**PCYOX1 (Prenylcysteine oxidase 1), Bos taurus**

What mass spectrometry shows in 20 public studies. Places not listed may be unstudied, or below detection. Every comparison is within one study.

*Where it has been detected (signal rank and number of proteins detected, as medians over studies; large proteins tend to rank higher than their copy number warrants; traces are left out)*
  liver  rank 150 of 720 (1 study)
  blood serum  rank 120 of 400 (1 study)
  skeletal muscle  rank 210 of 940 (1 study)
  arcuate nucleus  rank 460 of 4300 (1 study)
  anterior pituitary  rank 490 of 3800 (1 study)
  rumen wall  rank 190 of 560 (1 study)
  kidney  rank 620 of 5200 (1 study)
  peripheral blood lymphocytes  rank 420 of 1900 (1 study)
  longissimus thoracis muscle  rank 250 of 600 (1 study)
  rumen epithelium  rank 610 of 3000 (1 study)
  milk somatic cells  rank 520 of 1500 (1 study)
  testis  rank 1100 of 4400 (1 study)
  granulosa cells  rank 1300 of 4100 (1 study)
  soft palate epithelial cells (Bos taurus with Foot-and-mouth disease virus)  rank 980 of 2400 (1 study)
  corpus luteum  rank 900 of 1700 (1 study)
  endometrial epithelial cells  rank 1000 of 1700 (1 study)
  myoblasts  rank 2100 of 4800 (1 study)
  cumulus cells  rank 1400 of 2100 (1 study)
  submandibular gland  rank 1700 of 3100 (1 study)

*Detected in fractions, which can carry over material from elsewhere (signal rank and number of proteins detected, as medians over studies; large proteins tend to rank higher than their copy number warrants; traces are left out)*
  liver, membranes  rank 170 of 1000 (1 study)
  rod outer segments, membranes  rank 500 of 2900 (1 study)

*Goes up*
  pregnancy month >7 vs month 1-2, in corpus luteum of German Fleckvieh dairy cows: 2.7× (n=8)
  conventional differentiation medium vs undifferentiated myoblasts in myoblast medium, in primary bovine myoblast lines derived from skeletal muscle and expanded in culture: 1.9× (n=2)